== Mycolicibacterium smegmatis Periplasmic binding protein (MSMEG_4560) ==

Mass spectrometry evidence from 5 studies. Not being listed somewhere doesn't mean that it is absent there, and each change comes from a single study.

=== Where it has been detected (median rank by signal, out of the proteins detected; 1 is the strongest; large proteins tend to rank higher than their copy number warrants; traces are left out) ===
cultured cells	no. 1300 of 2800 (3 studies, 1200 to 2000)

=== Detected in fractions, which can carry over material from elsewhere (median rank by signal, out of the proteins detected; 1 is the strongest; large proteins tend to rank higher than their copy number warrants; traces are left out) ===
cultured cells, ribosomes	no. 820 of 3100 (1 study)

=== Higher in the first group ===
riboflavin supplementation vs none, in Mycolicibacterium smegmatis wild-type cells grown to mid-log phase in 7H9 medium: 1.5-fold (n=3)

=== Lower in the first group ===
heat shock 45 °C for 3 h vs 37 °C, wild type, in Mycolicibacterium smegmatis MC2 155 cultures grown in 7H9 medium: 3.2-fold (n=3)